Title: cox6a1 (Cytochrome c oxidase subunit), Danio rerio

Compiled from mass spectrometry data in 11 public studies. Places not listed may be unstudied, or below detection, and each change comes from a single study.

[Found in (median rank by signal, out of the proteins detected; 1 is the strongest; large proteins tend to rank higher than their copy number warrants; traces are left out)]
  larval trunk: rank 250 of 5700 (1 study)
  tectum and habenula: rank 160 of 720 (1 study)
  medulla oblongata: rank 140 of 580 (1 study)
  telencephalon: rank 140 of 420 (2 studies, 88 to 180)
  endothelial cells: rank 580 of 2000 (1 study)
  larva: rank 880 of 3700 (2 studies, 650 to 1100)
  liver: rank 1400 of 5200 (1 study)
  atrium: rank 1600 of 5300 (1 study)
  ventricle: rank 1700 of 5000 (1 study)
  sperm: rank 1700 of 4700 (1 study)
  PAC2 cells: rank 3100 of 6400 (1 study)

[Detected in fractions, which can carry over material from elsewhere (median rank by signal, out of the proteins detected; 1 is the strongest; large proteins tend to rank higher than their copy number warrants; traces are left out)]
  brain, myelin: rank 130 of 480 (1 study)